ZEAMMB73_Zm00001d009638 Ketol-acid reductoisomerase, Zea mays

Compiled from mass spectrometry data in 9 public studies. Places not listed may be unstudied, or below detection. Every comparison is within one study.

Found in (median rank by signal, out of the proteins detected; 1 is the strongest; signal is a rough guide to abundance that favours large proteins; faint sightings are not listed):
- root | no. 160 of 1000 (4 studies, 42 to 340)
- root (Zea mays with Herbaspirillum seropedicae) | no. 260 of 1000 (1 study)
- leaf | no. 320 of 1500 (3 studies, 64 to 520)
- embryo | no. 740 of 1700 (1 study)
- callus | no. 850 of 1400 (1 study)

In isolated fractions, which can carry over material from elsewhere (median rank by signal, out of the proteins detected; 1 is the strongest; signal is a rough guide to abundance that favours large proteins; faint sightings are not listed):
- leaf, depleted of abundant proteins | no. 190 of 2100 (1 study)
- root apoplast, apoplastic fluid | no. 350 of 1200 (1 study)

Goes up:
- mature zygotic embryos of maize Tuxpeño VS-535 vs immature zygotic embryos of maize Tuxpeño VS-535 | mature embryo vs immature embryo | 1.6-fold (n=3)
- leaves of drought-sensitive popcorn inbred line L61 (Zea mays var. everta) | water stress vs well-watered | 1.7-fold (n=3)

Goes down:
- leaves of popcorn inbred line P2 (high nitrogen use efficiency) at V6 stage | low nitrogen (10% N) vs high nitrogen (100% N) | 2-fold (n=3)
- leaves of popcorn maize seedlings of the osmotic-tolerant inbred line 1824-2 | PEG osmotic stress vs control in tolerant line | 1.5-fold (n=3)